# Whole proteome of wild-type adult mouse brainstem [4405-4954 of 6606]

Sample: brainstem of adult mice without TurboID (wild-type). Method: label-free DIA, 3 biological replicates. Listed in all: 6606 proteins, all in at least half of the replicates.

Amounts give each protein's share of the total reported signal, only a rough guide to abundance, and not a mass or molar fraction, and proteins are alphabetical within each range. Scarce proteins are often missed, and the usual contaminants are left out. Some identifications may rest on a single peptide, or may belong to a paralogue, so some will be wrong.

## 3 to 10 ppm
gene	protein
Abhd17b	Alpha/beta hydrolase domain-containing protein 17B
Abtb2	Ankyrin repeat and BTB/POZ domain-containing protein 2
Acy3	N-acyl-aromatic-L-amino acid amidohydrolase (carboxylate-forming)
Adck5	Uncharacterized aarF domain-containing protein kinase 5
Adcy2	Adenylate cyclase type 2
Adcy3	Adenylate cyclase type 3
Adgra1	Adhesion G protein-coupled receptor A1
Adgrb3	Adhesion G protein-coupled receptor B3
Ago1	Protein argonaute-1
Aifm2	Ferroptosis suppressor protein 1
Airim	AFG2-interacting ribosome maturation factor
Aktip	AKT-interacting protein
Aldh1a2	Retinal dehydrogenase 2
Alkbh6	Probable RNA/DNA demethylase ALKBH6
Anapc15	Anaphase-promoting complex subunit 15
Anapc4	Anaphase-promoting complex subunit 4
Angel2	Protein angel homolog 2
Ankfn1	Ankyrin-repeat and fibronectin type III domain-containing 1
Ankrd28	Serine/threonine-protein phosphatase 6 regulatory ankyrin repeat subunit A
Ap3b1	AP-3 complex subunit beta-1
Apba2	Amyloid-beta A4 precursor protein-binding family A member 2
Arb2a	Cotranscriptional regulator ARB2A
Arfgap3	ADP-ribosylation factor GTPase-activating protein 3
Arhgap17	Rho GTPase-activating protein 17
Arhgap39	Rho GTPase-activating protein 39
Arhgef1	Rho guanine nucleotide exchange factor 1
Arhgef10l	Rho guanine nucleotide exchange factor 10-like protein
Arhgef17	Rho guanine nucleotide exchange factor 17
Arhgef18	Rho guanine nucleotide exchange factor 18
Arhgef19	Rho guanine nucleotide exchange factor 19
Arln	Sarcoplasmic/endoplasmic reticulum calcium ATPase regulator ARLN
Arpp19	cAMP-regulated phosphoprotein 19
Arvcf	Splicing regulator ARVCF
Astn2	Astrotactin-2
Atp2a3	Sarcoplasmic/endoplasmic reticulum calcium ATPase 3
Bace1	Beta-secretase 1
Bbs9	Protein PTHB1
Bclaf3	BCLAF1 and THRAP3 family member 3
Bend6	BEN domain-containing protein 6
Bloc1s2	Biogenesis of lysosome-related organelles complex 1 subunit 2
Bltp1	Bridge-like lipid transfer protein family member 1
Bmpr1a	Bone morphogenetic protein receptor type-1A
Borcs6	BLOC-1-related complex subunit 6
Bscl2	Seipin
Btd	Biotinidase
Bud31	Protein BUD31 homolog
C1qtnf4	Complement C1q tumor necrosis factor-related protein 4
C2cd2	C2 domain-containing protein 2
C2cd4c	C2 calcium-dependent domain-containing protein 4C
Cacng7	Voltage-dependent calcium channel gamma-7 subunit
Calcoco1	Calcium-binding and coiled-coil domain-containing protein 1
Camkmt	Calmodulin-lysine N-methyltransferase
Casp3	Caspase-3
Cavin3	Caveolae-associated protein 3
Cbfb	Core-binding factor subunit beta
Cc2d1b	Coiled-coil and C2 domain-containing protein 1B
Ccar1	Cell division cycle and apoptosis regulator protein 1
Ccdc43	Coiled-coil domain-containing protein 43
Ccdc50	Coiled-coil domain-containing protein 50
Ccdc85c	Coiled-coil domain-containing protein 85C
Ccdc9	Coiled-coil domain-containing protein 9
Cdc42se2	CDC42 small effector protein 2
Cdh11	Cadherin-11
Cdh20	Cadherin-20
Cdk16	Cyclin-dependent kinase 16
Cdkl4	Cyclin-dependent kinase-like 4
Celf1	CUGBP Elav-like family member 1
Chat	Choline O-acetyltransferase
Cherp	Calcium homeostasis endoplasmic reticulum protein
Ciao1	Probable cytosolic iron-sulfur protein assembly protein CIAO1
Clcn4	H(+)/Cl(-) exchange transporter 4
Clcn7	H(+)/Cl(-) exchange transporter 7
Clec16a	Protein CLEC16A
Clgn	Calmegin
Clic6	Chloride intracellular channel protein 6
Cnih2	Protein cornichon homolog 2
Cnnm3	Metal transporter CNNM3
Cnot3	CCR4-NOT transcription complex subunit 3
Cnot9	CCR4-NOT transcription complex subunit 9
Cntn3	Contactin-3
Coch	Cochlin
Cog1	Conserved oligomeric Golgi complex subunit 1
Cog4	Conserved oligomeric Golgi complex subunit 4
Commd10	COMM domain-containing protein 10
Cp	Ceruloplasmin
Cpd	Carboxypeptidase D
Cpne5	Copine-5
Cpne9	Copine-9
Cpsf1	Cleavage and polyadenylation specificity factor subunit 1
Cracd	Capping protein-inhibiting regulator of actin dynamics
Creg2	Protein CREG2
Crot	Peroxisomal carnitine O-octanoyltransferase
Csnk1g3	Casein kinase I isoform gamma-3
Cspg4	Chondroitin sulfate proteoglycan 4
Csrp2	Cysteine and glycine-rich protein 2
Ctdsp1	Carboxy-terminal domain RNA polymerase II polypeptide A small phosphatase 1
Ctr9	RNA polymerase-associated protein CTR9 homolog
Cyp2s1	Cytochrome P450 2S1
Dab2ip	Disabled homolog 2-interacting protein
Dagla	Diacylglycerol lipase-alpha
Daglb	Diacylglycerol lipase-beta
Dbh	Dopamine beta-hydroxylase
Dcaf8	DDB1- and CUL4-associated factor 8
Ddx21	Nucleolar RNA helicase 2
Dennd11	DENN domain-containing protein 11
Dennd4b	DENN domain-containing protein 4B
Des	Desmin
Dgat1	Diacylglycerol O-acyltransferase 1
Dgkh	Diacylglycerol kinase eta
Dhfr	Dihydrofolate reductase
Dhrs13	Dehydrogenase/reductase SDR family member 13
Dhx29	ATP-dependent RNA helicase DHX29
Disp2	Protein dispatched homolog 2
Dmwd	Dystrophia myotonica WD repeat-containing protein
Dmxl1	DmX-like protein 1
Dnajb5	DnaJ homolog subfamily B member 5
Dnajc10	DnaJ homolog subfamily C member 10
Dnajc24	DnaJ homolog subfamily C member 24
Dock4	Dedicator of cytokinesis protein 4
Dpcd	Protein DPCD
Dph1	2-(3-amino-3-carboxypropyl)histidine synthase subunit 1
Dpp4	Dipeptidyl peptidase 4
Dr1	Protein Dr1
Dvl3	Segment polarity protein dishevelled homolog DVL-3
Dyrk1a	Dual specificity tyrosine-phosphorylation-regulated kinase 1A
Dysf	Dysferlin
Eefsec	Selenocysteine-specific elongation factor
Efr3a	Protein EFR3 homolog A
Ehbp1	EH domain-binding protein 1
Eif4ebp2	Eukaryotic translation initiation factor 4E-binding protein 2
Elac1	Zinc phosphodiesterase ELAC protein 1
Elac2	Zinc phosphodiesterase ELAC protein 2
Elapor2	Endosome/lysosome-associated apoptosis and autophagy regulator family member 2
Elfn1	Protein ELFN1
Enpep	Glutamyl aminopeptidase
Entpd1	Ectonucleoside triphosphate diphosphohydrolase 1
Entpd3	Ectonucleoside triphosphate diphosphohydrolase 3
Entpd6	Ectonucleoside triphosphate diphosphohydrolase 6
Eny2	Transcription and mRNA export factor ENY2
Epg5	Ectopic P granules protein 5 homolog
Ephb1	Ephrin type-B receptor 1
Eps8l2	Epidermal growth factor receptor kinase substrate 8-like protein 2
Erbb4	Receptor tyrosine-protein kinase erbB-4
Erbin	Erbin
Erlin1	Erlin-1
Exosc4	Exosome complex component RRP41
Fadd	FAS-associated death domain protein
Fads6	Fatty acid desaturase 6
Fam114a1	Protein Noxp20
Fam171b	Protein FAM171B
Fam185a	Protein FAM185A
Fam20b	Glycosaminoglycan xylosylkinase
Fam91a1	Protein FAM91A1
Fat3	Protocadherin Fat 3
Fbxl20	F-box/LRR-repeat protein 20
Fbxo21	F-box only protein 21
Fdft1	Squalene synthase
Fgfr1	Fibroblast growth factor receptor 1
Fhip2a	FHF complex subunit HOOK interacting protein 2A
Fhip2b	FHF complex subunit HOOK-interacting protein 2B
Fkbp15	FK506-binding protein 15
Fkbp5	Peptidyl-prolyl cis-trans isomerase FKBP5
Flnc	Filamin-C
Fnbp1l	Formin-binding protein 1-like
Focad	Focadhesin
Frmd5	FERM domain-containing protein 5
Frs3	Fibroblast growth factor receptor substrate 3
Gab2	GRB2-associated-binding protein 2
Gabarapl1	Gamma-aminobutyric acid receptor-associated protein-like 1
Gabra2	Gamma-aminobutyric acid receptor subunit alpha-2
Gatad2b	Transcriptional repressor p66-beta
Gdap2	Ganglioside-induced differentiation-associated protein 2
Gemin5	Gem-associated protein 5
Gga2	ADP-ribosylation factor-binding protein GGA2
Glipr2	Golgi-associated plant pathogenesis-related protein 1
Golga4	Golgin subfamily A member 4
Golt1b	Vesicle transport protein GOT1B
Gopc	Golgi-associated PDZ and coiled-coil motif-containing protein
Grip1	Glutamate receptor-interacting protein 1
Grk6	G protein-coupled receptor kinase 6
Grm4	Metabotropic glutamate receptor 4
Grm8	Metabotropic glutamate receptor 8
Gskip	GSK3B-interacting protein
Hace1	E3 ubiquitin-protein ligase HACE1
Hddc2	5'-deoxynucleotidase HDDC2
Heatr6	HEAT repeat-containing protein 6
Hmg20a	High mobility group protein 20A
Hspa1a	Heat shock 70 kDa protein 1A
Htatsf1	17S U2 SnRNP complex component HTATSF1
Iah1	Isoamyl acetate-hydrolyzing esterase 1 homolog
Ifit3	Interferon-induced protein with tetratricopeptide repeats 3
Ift25	Intraflagellar transport protein 25 homolog
Ift74	Intraflagellar transport protein 74 homolog
Igfbp7	Insulin-like growth factor-binding protein 7
Ikbkb	Inhibitor of nuclear factor kappa-B kinase subunit beta
Il33	Interleukin-33
Ilkap	Integrin-linked kinase-associated serine/threonine phosphatase 2C
Impa2	Inositol monophosphatase 2
Ip6k1	Inositol hexakisphosphate kinase 1
Ipcef1	Interactor protein for cytohesin exchange factors 1
Iqgap2	Ras GTPase-activating-like protein IQGAP2
Itga3	Integrin alpha-3
Itga6	Integrin alpha-6
Itga7	Integrin alpha-7
Itgb2	Integrin beta-2
Itpka	Inositol-trisphosphate 3-kinase A
Jak1	Tyrosine-protein kinase JAK1
Jakmip1	Janus kinase and microtubule-interacting protein 1
Jakmip3	Janus kinase and microtubule-interacting protein 3
Jmy	Junction-mediating and -regulatory protein
Josd2	Josephin-2
Jph3	Junctophilin-3
Kbtbd2	Kelch repeat and BTB domain-containing protein 2
Kcnc2	Voltage-gated potassium channel KCNC2
Kcnc4	Voltage-gated potassium channel KCNC4
Kcnip3	
Kcnj11	ATP-sensitive inward rectifier potassium channel 11
Kcnn2	Small conductance calcium-activated potassium channel protein 2
Kctd13	BTB/POZ domain-containing adapter for CUL3-mediated RhoA degradation protein 1
Kiaa1549	UPF0606 protein KIAA1549
Kif16b	Kinesin-like protein KIF16B
Kif1b	Kinesin-like protein KIF1B
Klhdc7a	Kelch domain-containing protein 7A
Klhl22	Kelch-like protein 22
Krit1	Krev interaction trapped protein 1
Krtcap2	Dolichyl-diphosphooligosaccharide--protein glycosyltransferase subunit KCP2
Kyat1	Kynurenine--oxoglutarate transaminase 1
Lancl3	LanC-like protein 3
Larp7	La-related protein 7
Ldb1	LIM domain-binding protein 1
Ldb3	LIM domain-binding protein 3
Lgals3bp	Galectin-3-binding protein
Lgals9	Galectin-9
Lgi4	Leucine-rich repeat LGI family member 4
Lhpp	Phospholysine phosphohistidine inorganic pyrophosphate phosphatase
Limd2	LIM domain-containing protein 2
Lmbrd2	G-protein coupled receptor-associated protein LMBRD2
Lmf2	Lipase maturation factor 2
Lmtk2	Serine/threonine-protein kinase LMTK2
Lpin1	Phosphatidate phosphatase LPIN1
Lrba	Lipopolysaccharide-responsive and beige-like anchor protein
Lrfn1	Leucine-rich repeat and fibronectin type III domain-containing protein 1
Lrfn3	Leucine-rich repeat and fibronectin type-III domain-containing protein 3
Lrig1	Leucine-rich repeats and immunoglobulin-like domains protein 1
Lrrc4c	Leucine-rich repeat-containing protein 4C
Luc7l2	Putative RNA-binding protein Luc7-like 2
Luc7l3	Luc7-like protein 3
Ly6e	Lymphocyte antigen 6E
Maea	E3 ubiquitin-protein transferase MAEA
Map3k13	Mitogen-activated protein kinase kinase kinase 13
Map3k20	Mitogen-activated protein kinase kinase kinase 20
Map4k2	Mitogen-activated protein kinase kinase kinase kinase 2
Mark3	MAP/microtubule affinity-regulating kinase 3
Matk	Megakaryocyte-associated tyrosine-protein kinase
Mb	Myoglobin
Mbd3	Methyl-CpG-binding domain protein 3
Mbnl1	Muscleblind-like protein 1
Mcfd2	Multiple coagulation factor deficiency protein 2 homolog
Mcoln1	Mucolipin-1
Mcur1	Mitochondrial calcium uniporter regulator 1
Mdga1	MAM domain-containing glycosylphosphatidylinositol anchor protein 1
Mgarp	Protein MGARP
Mib2	E3 ubiquitin-protein ligase MIB2
Mief1	Mitochondrial dynamics protein MID51
Minar2	Major intrinsically disordered NOTCH2-binding receptor 1-like homolog
Minpp1	Multiple inositol polyphosphate phosphatase 1
Mios	GATOR2 complex protein MIOS
Mipep	Mitochondrial intermediate peptidase
Mon1b	Vacuolar fusion protein MON1 homolog B
Morc2a	ATPase MORC2A
Mpv17	Mitochondrial inner membrane protein Mpv17
Mrpl16	Large ribosomal subunit protein uL16m
Mrpl17	Large ribosomal subunit protein bL17m
Mrpl18	Large ribosomal subunit protein uL18m
Mrpl19	Large ribosomal subunit protein bL19m
Mrpl23	Large ribosomal subunit protein uL23m
Mrpl24	Large ribosomal subunit protein uL24m
Mrpl32	Large ribosomal subunit protein bL32m
Mrpl38	Large ribosomal subunit protein mL38
Mrpl43	Large ribosomal subunit protein mL43
Mrpl44	Large ribosomal subunit protein mL44
Mrpl53	Large ribosomal subunit protein mL53
Mrps18b	Small ribosomal subunit protein mS40
Mrps24	Small ribosomal subunit protein uS3m
Mrps25	Small ribosomal subunit protein mS25
Mrps26	Small ribosomal subunit protein mS26
Mrps28	Small ribosomal subunit protein bS1m
Mrps31	Small ribosomal subunit protein mS31
Mrto4	mRNA turnover protein 4 homolog
Mt1	Metallothionein-1
Mtrex	Exosome RNA helicase MTR4
Mturn	Maturin
Mvb12b	Multivesicular body subunit 12B
Myo1c	Unconventional myosin-Ic
Myo9a	Unconventional myosin-IXa
Myrip	Rab effector MyRIP
N6amt1	
Naa40	N-alpha-acetyltransferase 40
Naaa	N-acylethanolamine-hydrolyzing acid amidase
Nanp	N-acylneuraminate-9-phosphatase
Nars2	Asparaginyl-tRNA synthetase
Ncbp1	Nuclear cap-binding protein subunit 1
Ncoa5	Nuclear receptor coactivator 5
Ncor2	Nuclear receptor corepressor 2
Ndc1	Nucleoporin NDC1
Nek1	Serine/threonine-protein kinase Nek1
Nek3	Serine/threonine-protein kinase Nek3
Nelfb	Negative elongation factor B
Nexn	Nexilin
Nfia	Nuclear factor 1 A-type
Nhp2	H/ACA ribonucleoprotein complex subunit 2
Nkiras1	NF-kappa-B inhibitor-interacting Ras-like protein 1
Noct	Nocturnin
Nol3	Nucleolar protein 3
Nom1	Nucleolar MIF4G domain-containing protein 1
Npepl1	Probable aminopeptidase NPEPL1
Nptxr	Neuronal pentraxin receptor
Ntmt1	N-terminal Xaa-Pro-Lys N-methyltransferase 1
Ntn4	Netrin-4
Nudt16	U8 snoRNA-decapping enzyme
Nudt17	m7GpppN-mRNA hydrolase NUDT17
Nudt18	8-oxo-dGDP phosphatase NUDT18
Nup133	Nuclear pore complex protein Nup133
Nup35	Nucleoporin NUP35
Nup50	Nuclear pore complex protein Nup50
Nup58	Nucleoporin p58/p45
Nxn	Nucleoredoxin
Optn	Optineurin
Ormdl3	ORM1-like protein 3
Os9	Protein OS-9
Ovca2	Esterase OVCA2
Paf1	RNA polymerase II-associated factor 1 homolog
Pag1	Phosphoprotein associated with glycosphingolipid-enriched microdomains 1
Pald1	Paladin
Palmd	Palmdelphin
Panx2	Pannexin-2
Parm1	Prostate androgen-regulated mucin-like protein 1 homolog
Parp1	Poly [ADP-ribose] polymerase 1
Paxbp1	PAX3- and PAX7-binding protein 1
Pcdhga4	Protocadherin gamma-A4
Pdcl3	Phosducin-like protein 3
Pdlim4	PDZ and LIM domain protein 4
Pdpn	Podoplanin
Pds5b	Sister chromatid cohesion protein PDS5 homolog B
Pdzd11	PDZ domain-containing protein 11
Peg3	Paternally-expressed gene 3 protein
Pfdn6	Prefoldin subunit 6
Phactr3	Phosphatase and actin regulator 3
Phactr4	Phosphatase and actin regulator 4
Phlda3	Pleckstrin homology-like domain family A member 3
Pi4kb	Phosphatidylinositol 4-kinase beta
Pigu	GPI-anchor transamidase component PIGU
Pip5k1a	Phosphatidylinositol 4-phosphate 5-kinase type-1 alpha
Pja2	E3 ubiquitin-protein ligase Praja-2
Pld1	Phospholipase D1
Plekhd1	Pleckstrin homology domain-containing family D member 1
Plgrkt	Plasminogen receptor (KT)
Plxdc2	Plexin domain-containing protein 2
Plxnb3	Plexin-B3
Pm20d1	N-fatty-acyl-amino acid synthase/hydrolase PM20D1
Pofut1	GDP-fucose protein O-fucosyltransferase 1
Pofut2	GDP-fucose protein O-fucosyltransferase 2
Poldip3	Polymerase delta-interacting protein 3
Polr2i	DNA-directed RNA polymerase II subunit RPB9
Ppcs	Phosphopantothenate--cysteine ligase
Ppm1l	Protein phosphatase 1L
Ppp4r4	Serine/threonine-protein phosphatase 4 regulatory subunit 4
Pqbp1	Polyglutamine-binding protein 1
Prmt9	Protein arginine N-methyltransferase 9
Prom1	Prominin-1
Prpf40a	Pre-mRNA-processing factor 40 homolog A
Prrc2b	Protein PRRC2B
Prrt1	Proline-rich transmembrane protein 1
Psmd10	26S proteasome non-ATPase regulatory subunit 10
Psmg2	Proteasome assembly chaperone 2
Ptdss1	Phosphatidylserine synthase 1
Ptgis	Prostacyclin synthase
Ptprm	Receptor-type tyrosine-protein phosphatase mu
Pzp	Pregnancy zone protein
Rab28	Ras-related protein Rab-28
Rab3ip	Rab-3A-interacting protein
Rabep2	Rab GTPase-binding effector protein 2
Rabl3	Rab-like protein 3
Rad21	Double-strand-break repair protein rad21 homolog
Rad50	DNA repair protein RAD50
Raf1	RAF proto-oncogene serine/threonine-protein kinase
Ralyl	RNA-binding Raly-like protein
Rbfox1	RNA binding protein fox-1 homolog 1
Rbfox3	RNA binding protein fox-1 homolog 3
Rbsn	Rabenosyn-5
Renbp	N-acylglucosamine 2-epimerase
Retreg1	Reticulophagy regulator 1
Rgs20	Regulator of G-protein signaling 20
Rgs8	Regulator of G-protein signaling 8
Ric8b	Chaperone Ric-8B
Rimbp2	RIMS-binding protein 2
Rims2	Regulating synaptic membrane exocytosis protein 2
Rims4	Regulating synaptic membrane exocytosis protein 4
Ring1	E3 ubiquitin-protein ligase RING1
Ripor1	Rho family-interacting cell polarization regulator 1
Rln3	Relaxin-3
Rmnd5a	E3 ubiquitin-protein ligase RMND5A
Rnaseh2b	Ribonuclease H2 subunit B
Rnf114	E3 ubiquitin-protein ligase RNF114
Rnf181	E3 ubiquitin-protein ligase RNF181
Robo1	Roundabout homolog 1
Rpa2	Replication protein A 32 kDa subunit
Rpp25	Ribonuclease P protein subunit p25
Rps15	Small ribosomal subunit protein uS19
Rsph4a	Radial spoke head protein 4 homolog A
Rufy1	RUN and FYVE domain-containing protein 1
S100a11	Protein S100-A11
S100a9	Protein S100-A9
S1pr5	Sphingosine 1-phosphate receptor 5
Saa2	Serum amyloid A-2 protein
Samhd1	Deoxynucleoside triphosphate triphosphohydrolase SAMHD1
Saraf	Store-operated calcium entry-associated regulatory factor
Sart1	U4/U6.U5 tri-snRNP-associated protein 1
Sat2	Thialysine N-epsilon-acetyltransferase
Scaf8	SR-related and CTD-associated factor 8
Scamp2	Secretory carrier-associated membrane protein 2
Scd1	Acyl-CoA desaturase 1
Scoc	Short coiled-coil protein
Scpep1	Retinoid-inducible serine carboxypeptidase
Sdc2	Syndecan-2
Sdf2l1	Stromal cell-derived factor 2-like protein 1
Sec23b	Protein transport protein Sec23B
Selenof	Selenoprotein F
Sf3b4	Splicing factor 3B subunit 4
Sft2d2	Vesicle transport protein SFT2B
Sharpin	Sharpin
Shc3	SHC-transforming protein 3
Shd	SH2 domain-containing adapter protein D
Shoc2	Leucine-rich repeat protein SHOC-2
Sipa1l1	Signal-induced proliferation-associated 1-like protein 1
Sipa1l2	Signal-induced proliferation-associated 1-like protein 2
Slain1	SLAIN motif-containing protein 1
Slc18a2	Synaptic vesicular amine transporter
Slc25a24	Mitochondrial adenyl nucleotide antiporter SLC25A24
Slc25a29	Mitochondrial basic amino acids transporter
Slc25a36	Solute carrier family 25 member 36
Slc35b1	Solute carrier family 35 member B1
Slc35f6	Solute carrier family 35 member F6
Slc43a2	Large neutral amino acids transporter small subunit 4
Slc46a2	Solute carrier family 46 member 2
Slc5a11	Sodium/myo-inositol cotransporter 2
Sltm	SAFB-like transcription modulator
Smarcb1	SWI/SNF-related matrix-associated actin-dependent regulator of chromatin subfamily B member 1
Smarce1	SWI/SNF-related matrix-associated actin-dependent regulator of chromatin subfamily E member 1
Smndc1	Survival of motor neuron-related-splicing factor 30
Sntb2	Beta-2-syntrophin
Snx16	Sorting nexin-16
Snx24	Sorting nexin-24
Soat1	Sterol O-acyltransferase 1
Sod3	Extracellular superoxide dismutase [Cu-Zn]
Sorbs3	Vinexin
Spag7	Sperm-associated antigen 7
Spin1	Spindlin-1
Srgap1	SLIT-ROBO Rho GTPase-activating protein 1
Srxn1	Sulfiredoxin-1
Ssh3	Protein phosphatase Slingshot homolog 3
Sspn	Sarcospan
Stard3nl	STARD3 N-terminal-like protein
Stau1	Double-stranded RNA-binding protein Staufen homolog 1
Stk25	Serine/threonine-protein kinase 25
Strada	STE20-related kinase adapter protein alpha
Strbp	Spermatid perinuclear RNA-binding protein
Sugp2	SURP and G-patch domain-containing protein 2
Supt16h	FACT complex subunit SPT16
Synpo	Synaptopodin
Sytl2	Synaptotagmin-like protein 2
Tab1	TGF-beta-activated kinase 1 and MAP3K7-binding protein 1
Tacc2	Transforming acidic coiled-coil-containing protein 2
Tanc1	Protein TANC1
Tapbpl	Tapasin-related protein
Tax1bp3	Tax1-binding protein 3
Tbc1d20	TBC1 domain family member 20
Tbc1d23	TBC1 domain family member 23
Tbl1x	F-box-like/WD repeat-containing protein TBL1X
Tbl1xr1	F-box-like/WD repeat-containing protein TBL1XR1
Tenm2	Teneurin-2
Tenm4	Teneurin-4
Tgfbrap1	Transforming growth factor-beta receptor-associated protein 1
Th	Tyrosine 3-monooxygenase
Thoc1	THO complex subunit 1
Thoc2	THO complex subunit 2
Thumpd3	tRNA (guanine(6)-N(2))-methyltransferase THUMP3
Timm21	Mitochondrial import inner membrane translocase subunit Tim21
Timp2	Metalloproteinase inhibitor 2
Tkfc	Triokinase/FMN cyclase
Tmeff1	Tomoregulin-1
Tmem106b	Transmembrane protein 106B
Tmem132e	Transmembrane protein 132E
Tmem151a	Transmembrane protein 151A
Tmem19	Transmembrane protein 19
Tmem201	Transmembrane protein 201
Tmem63a	Mechanosensitive cation channel TMEM63A
Tmem88b	
Tnk2	Activated CDC42 kinase 1
Tox4	TOX high mobility group box family member 4
Tp53rkb	EKC/KEOPS complex subunit Tp53rkb
Tpcn1	Two pore calcium channel protein 1
Tpgs1	Tubulin polyglutamylase complex subunit 1
Tpgs2	Tubulin polyglutamylase complex subunit 2
Tpk1	Thiamine pyrophosphokinase 1
Tprkb	EKC/KEOPS complex subunit Tprkb
Traf3ip3	TRAF3-interacting JNK-activating modulator
Trim16	Tripartite motif-containing protein 16
Trim25	E3 ubiquitin/ISG15 ligase TRIM25
Trip12	E3 ubiquitin-protein ligase TRIP12
Trip4	Activating signal cointegrator 1
Trir	Telomerase RNA component interacting RNase
Trmu	Mitochondrial tRNA-specific 2-thiouridylase 1
Tsc22d2	TSC22 domain family protein 2
Tspan14	Tetraspanin-14
Tspan6	Tetraspanin-6
Tub	Tubby protein
Tut7	Terminal uridylyltransferase 7
Txndc15	Thioredoxin domain-containing protein 15
Txnl4a	Thioredoxin-like protein 4A
Txnrd3	Thioredoxin reductase 3
U2surp	U2 snRNP-associated SURP motif-containing protein
Uap1	UDP-N-acetylhexosamine pyrophosphorylase
Ube2h	Ubiquitin-conjugating enzyme E2 H
Ubl7	Ubiquitin-like protein 7
Ubtf	Nucleolar transcription factor 1
Unc119	Protein unc-119 homolog A
Uqcr11	Cytochrome b-c1 complex subunit 10
Usp19	Ubiquitin carboxyl-terminal hydrolase 19
Usp30	Ubiquitin carboxyl-terminal hydrolase 30
Usp36	Ubiquitin carboxyl-terminal hydrolase 36
Usp39	Ubiquitin carboxyl-terminal hydrolase 39
Usp54	Ubiquitin carboxyl-terminal hydrolase 54
Vwf	von Willebrand factor
Washc3	WASH complex subunit 3
Wdr3	WD repeat-containing protein 3
Wdr5	WD repeat-containing protein 5
Wdr6	tRNA (34-2'-O)-methyltransferase regulator WDR6
Wdr91	WD repeat-containing protein 91
Xpot	Exportin-T
Xxylt1	Xyloside xylosyltransferase 1
Yaf2	YY1-associated factor 2
Ybx3	Y-box-binding protein 3
Ypel1/Ypel2/Ypel3	Protein yippee-like 1
Ythdf2	YTH domain-containing family protein 2
Zc3h15	Zinc finger CCCH domain-containing protein 15
Znf326	DBIRD complex subunit ZNF326
Znf385a	Zinc finger protein 385A
Znf598	E3 ubiquitin-protein ligase ZNF598
Znfx1	NFX1-type zinc finger-containing protein 1